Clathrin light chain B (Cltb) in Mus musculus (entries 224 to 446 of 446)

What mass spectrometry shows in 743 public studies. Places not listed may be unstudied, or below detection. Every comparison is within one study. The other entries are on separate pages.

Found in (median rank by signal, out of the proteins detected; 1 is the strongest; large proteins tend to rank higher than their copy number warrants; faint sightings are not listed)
• left atrium — rank 2000 of 5300 (2 studies, 860 to 3200)
• KPK cells — rank 1700 of 3700 (1 study)
• Ba/F3 cells — rank 2100 of 5300 (2 studies, 1500 to 2600)
• primary myoblasts — rank 2200 of 6000 (1 study)
• T cells — rank 2300 of 6100 (3 studies, 1700 to 2400)
• E0771 cells — rank 2300 of 6000 (1 study)
• back skin — rank 1800 of 3600 (1 study)
• reprogrammed hepatocytes — rank 1800 of 3800 (1 study)
• MH22a cells — rank 2400 of 6300 (1 study)
• gastruloids — rank 2100 of 5000 (1 study)
• LM3 cells — rank 2300 of 5800 (1 study)
• astrocytes — rank 2500 of 6800 (2 studies, 710 to 4300)
• blood basophils — rank 1800 of 3700 (1 study)
• activated splenocytes — rank 2200 of 5000 (1 study)
• embryonic cerebral cortex — rank 2400 of 6200 (2 studies, 2100 to 2700)
• liver-recruited macrophages — rank 2100 of 4600 (1 study)
• granulosa cells — rank 1800 of 3200 (1 study)
• hematopoietic progenitor cells — rank 2600 of 6600 (1 study)
• C2C12 cells — rank 2600 of 6100 (2 studies, 1400 to 3800)
• NCU10K cells — rank 2000 of 3600 (1 study)
• blastocyst — rank 2200 of 4300 (4 studies, 770 to 2600)
• preosteoclasts — rank 2500 of 5600 (1 study)
• superior mesenteric artery — rank 1700 of 2400 (1 study)
• pelvis — rank 2700 of 6100 (1 study)
• marginal zone B cells — rank 2400 of 4900 (1 study)
• splenic marginal zone B cells — rank 2400 of 4900 (1 study)
• cytotoxic T cells — rank 2800 of 6600 (5 studies, 1900 to 3400)
• Y1 cells — rank 2000 of 3400 (1 study)
• Th2 cells — rank 3000 of 7200 (2 studies, 2500 to 3500)
• N9 microglia — rank 2800 of 6300 (1 study)
• heart infarct border zone — rank 1900 of 2900 (1 study)
• B16-F10 cells — rank 3100 of 7400 (1 study)
• MEF cells — rank 2600 of 5100 (1 study)
• forearm bone — rank 3000 of 6400 (1 study)
• posterior presomitic mesoderm — rank 3200 of 7400 (1 study)
• γδT17 cells — rank 2900 of 6100 (1 study)
• KP-1 cells — rank 2300 of 3600 (1 study)
• adipose tissue — rank 3100 of 6500 (1 study)
• spleen B cells — rank 3000 of 5900 (2 studies, 2900 to 3200)
• preMegE bone marrow progenitors — rank 2600 of 4200 (1 study)
• LLC cells — rank 2900 of 5500 (1 study)
• neural progenitor cells — rank 2800 of 4600 (2 studies, 1100 to 4400)
• osteoclasts — rank 2400 of 3400 (1 study)
• neural stem cells — rank 3300 of 6500 (2 studies, 1700 to 4900)
• cancer-associated fibroblasts — rank 3100 of 5500 (1 study)
• liver endothelial cells — rank 2700 of 4100 (1 study)
• lymph node T cells — rank 3600 of 7000 (1 study)
• bone marrow monocytes — rank 2800 of 4100 (1 study)
• neocortex — rank 3100 of 5100 (1 study)
• tenocytes — rank 3500 of 6200 (1 study)
• anterior presomitic mesoderm — rank 3900 of 7500 (1 study)
• ML-1 cells — rank 3900 of 7000 (1 study)
• round spermatids — rank 3400 of 5200 (1 study)
• blood progenitor cells — rank 4300 of 8300 (1 study)
• B cells — rank 4000 of 6800 (2 studies, 2900 to 5000)
• spinal cord macrophages — rank 4400 of 8400 (1 study)
• somites — rank 4300 of 7500 (1 study)
• embryo head — rank 4400 of 7400 (1 study)
• CGR8 cells — rank 4200 of 6000 (1 study)

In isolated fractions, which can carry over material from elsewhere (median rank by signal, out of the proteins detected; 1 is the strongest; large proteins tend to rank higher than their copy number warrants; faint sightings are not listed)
• brain microvessels, microvascular fragments — rank 120 of 9100 (1 study)
• kidney, nuclear extract — rank 110 of 7200 (1 study)
• cerebral cortex, synaptic fraction — rank 82 of 1700 (1 study)
• lung, nuclear extract — rank 270 of 7400 (1 study)
• liver, extracellular matrix — rank 170 of 2800 (1 study)
• inferior colliculus, synaptosome-enriched P2 fraction — rank 270 of 4700 (1 study)
• cortical neuron soma, soma — rank 320 of 5800 (1 study)
• liver, nuclear extract — rank 360 of 6500 (1 study)
• brain, synaptoneurosomes — rank 300 of 4300 (1 study)
• striatum synaptosomes, synaptosomes — rank 230 of 2500 (1 study)
• cortical neuron neurites, neurites — rank 320 of 4500 (1 study)
• spinal cord, insoluble fraction — rank 310 of 3800 (1 study)
• lung, extracellular vesicles — rank 310 of 3600 (1 study)
• iKras PDAC cells, OOPS organic phase — rank 280 of 2600 (1 study)
• RAW264.7 cells, exosomes — rank 160 of 790 (1 study)
• astrocytes, culture medium — rank 330 of 3400 (1 study)
• prostate dorsolateral lobe, extracellular matrix — rank 200 of 1200 (1 study)
• pancreas, peptide fraction (molecular weight cut-off filtrate) — rank 140 of 510 (1 study)
• striatum, crude synaptosomes — rank 180 of 830 (1 study)
• MC3T3-E1 cells, matrix vesicles — rank 260 of 1600 (1 study)
• GT1-7 cells, light organelle pellet — rank 380 of 3500 (1 study)
• brain, peptide fraction (molecular weight cut-off filtrate) — rank 160 of 630 (1 study)
• striatum, synaptic mitochondria — rank 210 of 1000 (1 study)
• brain, mitochondria — rank 380 of 2700 (2 studies, 240 to 510)
• GT1-7 cells, mitochondria — rank 440 of 3400 (1 study)
• primary hepatocytes, culture medium — rank 400 of 2900 (1 study)
• MIN6 cells, culture medium — rank 250 of 1100 (1 study)
• small intestinal epithelial cells, cytosol — rank 540 of 4900 (1 study)
• synaptosomes — rank 440 of 3000 (1 study)
• cerebellar neurons, axons — rank 270 of 1100 (1 study)
• SCLC cells, extracellular vesicles — rank 390 of 2300 (1 study)
• hippocampus, synaptosomes — rank 550 of 4000 (4 studies, 120 to 940)
• RAW264.7 cells, extracellular vesicles — rank 270 of 930 (1 study)
• cerebellum, synaptic membranes — rank 490 of 3000 (1 study)
• E0771 LM2 cells, plasma membrane — rank 520 of 3300 (1 study)
• striatum, synaptosomes — rank 820 of 7800 (1 study)
• cerebral cortex, synaptosomes — rank 840 of 8100 (1 study)
• skeletal muscle, cytosol — rank 360 of 1500 (1 study)
• gonadal white adipocytes, culture medium — rank 800 of 6900 (1 study)
• MH-S cells, extracellular vesicles — rank 630 of 4300 (1 study)
• cortical neurons, membranes — rank 450 of 2100 (1 study)
• hippocampus, soluble fraction — rank 380 of 1500 (1 study)
• striatum, synaptic membranes — rank 500 of 2400 (1 study)
• 9091 pancreatic cancer cells, culture medium — rank 540 of 2700 (1 study)
• hippocampus, P2 membrane fraction — rank 560 of 2900 (1 study)
• brain, synaptosomes — rank 450 of 1800 (1 study)
• cerebral cortex, synaptoneurosomes — rank 800 of 5500 (2 studies, 340 to 1200)
• dental epithelium, nucleus — rank 480 of 2000 (1 study)
• hippocampus, cytosol — rank 960 of 7800 (1 study)
• cerebral cortex, cytosol — rank 990 of 8200 (1 study)
• cortical cultures, culture medium (Mus musculus with Human alphaherpesvirus 1) — rank 560 of 2600 (1 study)
• brain, membranes — rank 560 of 2200 (2 studies, 190 to 940)
• hippocampus, synaptic membranes — rank 670 of 2900 (1 study)
• mesothelial cells, cytosol — rank 820 of 4200 (1 study)
• cortical cultures, culture medium — rank 630 of 2500 (1 study)
• skeletal muscle, soluble fraction — rank 700 of 3100 (1 study)
• small intestinal epithelial cells, membranes — rank 1000 of 6400 (1 study)
• embryonic stem cells, nucleus — rank 1100 of 6700 (1 study)
• tail tendon, soluble fraction — rank 720 of 2600 (1 study)
• stem cells, chromatin — rank 980 of 4300 (1 study)
• prefrontal cortex, synaptic membranes — rank 860 of 3100 (1 study)
• brain, synaptic vesicles — rank 870 of 3100 (1 study)
• frontal cortex, synaptosomes — rank 870 of 3000 (1 study)
• mesothelial cells, membranes — rank 1500 of 6000 (1 study)
• liver, cytoplasm — rank 1600 of 6600 (1 study)
• brain endothelial cells, extracellular vesicles — rank 1500 of 4900 (1 study)
• bone marrow, cytoplasm — rank 2000 of 7300 (1 study)

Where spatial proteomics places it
• plasma membrane (UniProt gives cytoplasmic vesicle membrane and membrane) — primary neurons

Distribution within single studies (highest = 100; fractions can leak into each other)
• podocytes 100, glomerular endothelial cells 65, mesangial cells 28
• brain 100, liver 99, kidney 42
• late 2-cell embryo 100, MII oocytes 97, 4-cell embryo 77, late 1-cell embryo 68, down to blastocyst 28
• BV-2 cells 100, cultured microglia 95, microglia 49
• brain 100, kidney 48, liver 40
• kidney 100, brain 91, small intestine 54, large intestine 46, down to spleen 4
• dorsal spinal cord 100, dorsal root ganglion 39, sciatic nerve 37, paw skin 17
• posterior presomitic mesoderm 100, anterior presomitic mesoderm 65, somites 47
• fractions of 4T1 cells: 2800 g pellet 100, large extracellular vesicles 88, blebbisomes 61, small extracellular vesicles 44, down to motile vesicles 15

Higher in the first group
• TLR9 ligand added vs none, in wild-type B cells stimulated with anti-IgM and anti-CD40 — splenic CD23+ B cells from mice, purified and stimulated in vitro — 2x (n=4)
• TLR9 ligand added vs none, in Rock1 knockout B cells stimulated with anti-IgM and anti-CD40 — splenic CD23+ B cells from mice, purified and stimulated in vitro — 2.1x (n=4)
• 4 weeks vs 1 week of age — brain of C57BL/6J mice — 2.2x (n=9)
• CYLD-deficient vs wild-type, day 3 of reprogramming — mouse embryonic fibroblasts and early iPSC colonies during reprogramming with Yamanaka factors — 1.5x (n=3)
• day 3 vs day 0 of reprogramming, CYLD-deficient — mouse embryonic fibroblasts and early iPSC colonies during reprogramming with Yamanaka factors — 2.2x (n=3)
• cycloheximide (9 h) vs untreated (9 h) — cultured early preimplantation embryos of mice — 2.6x (n=2)
• Lonp1 siRNA knockdown (48 h) vs non-targeting siRNA — immortalized mouse embryonic fibroblasts — 1.8x (n=3)
• Clpp knockout plus Lonp1 knockdown vs control — immortalized mouse embryonic fibroblasts — 1.8x (n=3)
• RDEB vs wild type, 3-4 weeks old — forepaws of mice — 3.7x (n=3)
• Bud23 knockout (Mck-Cre) vs Cre-negative littermate control — hearts of 26-day-old Bud23 fl/fl mice — 3.5x (n=3)
• heterozygous Chchd10 mutant knock-in vs wild type — heart tissue of mice — 1.8x (n=4)
• cardiac-specific Cox10 knockout vs wild type — heart of young mice — 1.4x (n=5)
• AAV wild-type Rbm20 vs PBS, in wild-type mice — hearts of mice — 1.6x (n=4)
• Rbm20 P635L knock-in vs wild type — NP-40 soluble fraction of left ventricles of 14-17 week old mice — 1.3x (n=6)
• Pam3CSK4 (100 ng/mL, 6 h) vs untreated — immortalized bone-marrow-derived macrophages from mice — 2.5x (n=3)
• extracellular Kdo2-lipid A (1 ng/mL, 24 h) vs untreated — immortalized bone-marrow-derived macrophages from mice — 2.2x (n=3)
• transfected Kdo2-lipid A (1 ng/mL, 24 h) vs untreated — immortalized bone-marrow-derived macrophages from mice — 2.2x (n=3)
• Pam3CSK4 priming then transfected Kdo2-lipid A vs untreated — immortalized bone-marrow-derived macrophages from mice — 3.2x (n=3)
• Pam3CSK4 priming then transfected lipid IVa vs untreated — immortalized bone-marrow-derived macrophages from mice — 3.1x (n=3)
• wild-type Citrobacter rodentium infection vs uninfected — intestinal epithelial cells isolated from the colon of mice — 1.4x (n=2)
• 4 weeks vs 1 week of age — kidney of C57BL/6J mice — 2.4x (n=10)
• postnatal day 1 vs embryonic day 15.5, wild type — whole lenses of postnatal day 1 C57BL/6J mice vs whole lenses of embryonic day 15.5 C57BL/6J mice — 1.4x (n=3)
• postnatal day 30 vs postnatal day 1, wild type — whole lenses of postnatal day 30 C57BL/6J mice vs whole lenses of postnatal day 1 C57BL/6J mice — 2.2x (n=3)
• AML1-ETO-driven vs MLL-AF9-driven leukemia — leukemia stem cell-enriched GFP+Kit+ bone marrow cells from mice transplanted with LSK cells transduced with an oncogene — 3.2x (n=4)
• Apc/Smad4 intestinal cancer cachexia vs wild-type littermates, females — liver of C57BL/6N-background mice — 1.4x (n=2)
• Apc/Smad4 intestinal cancer cachexia vs wild-type littermates, males — liver of C57BL/6N-background mice — 1.4x (n=2)
• hepatocyte Tsc1 knockout with RagA GTP vs wild type — livers of adult female mice after 24 h fasting — 1.4x (n=4)
• lanifibranor (30 mg/kg, 21 days) vs vehicle — liver of female Lal-/- (lysosomal acid lipase-deficient) mice — 1.9x (n=4)
• with gut microbiota vs germ-free, both fed high oleic safflower oil diet — liver of mice — 1.5x (n=5)
• IgE and IL-4 vs untreated — cultured primary mouse mast cells — 1.5x (n=4)
• E15.5 vs E14 — neocortex lysate of CD-1 mice — 2.4x (n=3)
• P0 vs E17 — neocortex lysate of CD-1 mice — 1.7x (n=3)
• postnatal day 5 vs day 2 — oocytes isolated from mouse ovaries — 2.4x (n=6)
• ERK inhibitor (24 h) vs DMSO — primary myoblasts isolated from mouse gastrocnemius muscle and expanded in culture — 2.5x (n=3)
• smooth muscle-specific LRP1 knockout vs wild type — superior mesenteric artery of 14-week-old mice — 3.3x (n=4)
• HDAC1 knockout vs wild type, under classical Th2 polarisation — in vitro polarised CD4+ T cells from spleen and lymph nodes of mice — 1.5x (n=4)

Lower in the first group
• trametinib plus nintedanib (3 days) vs untreated — secreted proteins in concentrated culture supernatant of mouse 9091 pancreatic cancer cells — 1.6x (n=3)
• trametinib plus nintedanib (7 days) vs untreated — secreted proteins in concentrated culture supernatant of mouse 9091 pancreatic cancer cells — 1.6x (n=3)
• anti-CD40 (40 h) vs naive — B cells purified from lymph nodes of adult C57BL/6 mice — 1.7x (n=3)
• anti-IgM + anti-CD40 (40 h) vs naive — B cells purified from lymph nodes of adult C57BL/6 mice — 1.6x (n=3)
• FOXO inhibitor vs none, both with L-carnitine under mTOR inhibitor for 5 days — single pre-implantation mouse embryos — 2.1x (n=5)
• Compound 27 Elovl1 inhibitor (7 days) vs vehicle — membrane fraction of bone marrow cells from INR leukemic mice co-cultured with bone marrow endothelial cells — 5.1x (n=3)
• FOXK1 overexpression vs empty vector, both activated with CD3/CD28 for 48 h — primary CD4+ T cells from mice transduced with a Foxk1 vector vs primary CD4+ T cells from mice transduced with an empty vector — 1.5x (n=4)
• CD3/CD28 activation for 24 h vs non-stimulated, empty vector — primary CD4+ T cells from mice transduced with an empty vector — 1.7x (n=4)
• CD3/CD28 activation for 48 h vs non-stimulated, empty vector — primary CD4+ T cells from mice transduced with an empty vector — 1.9x (n=4)
• CD3/CD28 stimulation for 48 h vs not stimulated, Foxk1 knockout — CD8+ T cells from wild-type mice — 2x (n=4)
• DSS colitis day 80 vs healthy — decellularized extracellular matrix of colon from mice — 5.4x (n=5)
• 48 h of epiblast-like cell induction vs untreated — mouse embryonic stem cells (E14TG2a) differentiated towards epiblast-like cells — 2.6x (n=4)
• 72 h of epiblast-like cell induction vs untreated — mouse embryonic stem cells (E14TG2a) differentiated towards epiblast-like cells — 2.8x (n=4)
• XO vs XX wild type — female 1.8 XX mouse embryonic stem cells — 1.6x (n=6)
• 2i + LIF medium vs serum + LIF medium — 46C mouse embryonic stem cells — 1.9x (n=2)
• epiblast-like cells (48 h differentiation) vs naive embryonic stem cells, both wild type — epiblast-like cells differentiated for 48 h from mouse J1 embryonic stem cells vs naive mouse J1 embryonic stem cells cultured in 2i/LIF — 3.1x (n=3)
• 48 h vs 0 h — mouse embryonic stem cell-derived gastruloids — 2.7x (n=3)
• 72 h vs 0 h — mouse embryonic stem cell-derived gastruloids — 3.1x (n=3)
• 120 h vs 0 h — mouse embryonic stem cell-derived gastruloids — quantified only in 0 h (n=3)
• 96 h vs 0 h — mouse embryonic stem cell-derived gastruloids — 3.1x (n=3)
• hypoxia (10% O2) 24 h vs normoxia — mouse HL-1 cardiomyocyte cells — 2x (n=3)
• day 21 vs day 7 of osteogenic differentiation — matrix vesicles isolated from extracellular matrix of MC3T3-E1 mouse osteoblast cultures — 3.4x (n=3)
• osmotic stress (sucrose 450 mosm/L, 24 h) vs control medium, both Bpgm knockdown — mouse embryonic fibroblast (MEF) cells — 1.6x (n=5)
• 4F mini-oocytes (day 21) vs in vivo fully grown oocytes — oocyte-like cells (mini-oocytes) induced in culture from mouse embryonic stem cells vs fully grown oocytes collected from ovaries of mice — 2.4x (n=3)
• 8F mini-oocytes (day 21) vs in vivo fully grown oocytes — oocyte-like cells (mini-oocytes) induced in culture from mouse embryonic stem cells vs fully grown oocytes collected from ovaries of mice — 2x (n=3)
• 24 h 2D culture of primary hepatocytes vs whole liver — primary hepatocytes isolated from liver of adult male C57BL/6NTac mice and 2D-cultured vs liver of adult male C57BL/6NTac mice — 2.3x (n=8)
• Mfn2 knockout vs control, at 8 weeks — YFP-high sorted Purkinje neurons of mice — 1.7x (n=3)

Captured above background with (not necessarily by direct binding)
• AP-2 alpha immunoprecipitation vs control IgG immunoprecipitation — anti-AP-2 alpha and control IgG immunoprecipitates from cerebellum of 8-week-old wild-type mice — quantified only in AP-2 alpha IP (n=4)
• APEX2-CDK3 proximity labeling vs control AAV — biotin-phenol proximity-labeled streptavidin pull-downs from AAV-infected primary mouse cortical neurons — 3.8x (n=3)
• Advillin-Cre TurboID vs Cre-negative control, both given biotin water — streptavidin pull-downs from L3-L5 dorsal root ganglia of adult mice fed biotin water — quantified only in TurboID neurons (n=8)
• AP-2α pull-down vs control IgG — anti-AP-2α pull-downs from embryonic mouse telencephalon (cortex) lysates vs anti-IgG pull-downs from embryonic mouse telencephalon (cortex) lysates — quantified only in AP-2α pull-down (n=5)
• Advillin-Cre TurboID vs Cre-negative control, both given biotin water — streptavidin pull-downs from plantar paw skin of adult mice fed biotin water — quantified only in TurboID peripheral terminals (n=9)
• APEX2 labeling vs APEX2-negative control — streptavidin pull-downs from striatum of adult mice with APEX2 expressed in dopaminergic neurons — 11x (n=4)
• Anxa1-Cre APEX2 pull-down vs Cre-negative control, Lrrk2 G2019S vehicle — streptavidin pull-downs of APEX2-biotinylated proteins from the striatum of adult mice with Anxa1-Cre-targeted dopamine axons — 11x (n=3)
• Anxa1-Cre APEX2 pull-down vs Cre-negative control, Lrrk2 G2019S vehicle — streptavidin pull-downs of APEX2-biotinylated proteins from the substantia nigra pars compacta of adult mice with Anxa1-Cre-targeted dopamine neurons — 4.9x (n=3)
• APEX2 labeling vs APEX2-negative control — streptavidin pull-downs from ventral midbrain of adult mice with APEX2 expressed in dopaminergic neurons — quantified only in VM APEX2 (n=4)

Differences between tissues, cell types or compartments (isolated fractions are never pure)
• MoVes vs small EVs — extracellular vesicles from mouse 4T1 breast cancer cells — 2.7x lower (n=3)
• MoVes vs large EVs — extracellular vesicles from mouse 4T1 breast cancer cells — 6.8x lower (n=3)
• MDVs vs parental mitochondria, PINK1 wild-type — Mus musculus brain — 3.8x higher (n=3)
• MDVs vs parental mitochondria, PINK1 knockout — Mus musculus brain — 4.7x higher (n=3)
• dorsal spinal cord vs dorsal root ganglia — Mus musculus — 2.6x higher (n=6)
• heart vs skeletal muscle — Mus musculus — 1.6x lower (n=4)
• kidney vs brain — Mus musculus — 2.4x lower (n=2)
• kidney vs brain — Mus musculus — 2.1x lower (n=2)
• kidney vs liver, ZT4 — Mus musculus nuclear extract — 2.6x higher (n=3)
• kidney vs liver, ZT7 — Mus musculus nuclear extract — 2.6x higher (n=3)
• Lgr5-high cells vs Lgr5-low cells — Mus musculus — 1.5x higher (n=12)
• liver vs brain — Mus musculus — 2.6x lower (n=2)
• lung vs liver, ZT7 — Mus musculus nuclear extract — 1.5x higher (n=3)
• pDC vs cDC1 — Mus musculus — 1.7x lower (n=4)
• preCFU-E vs preMegE, both wild type — Mus musculus — 1.7x lower (n=3)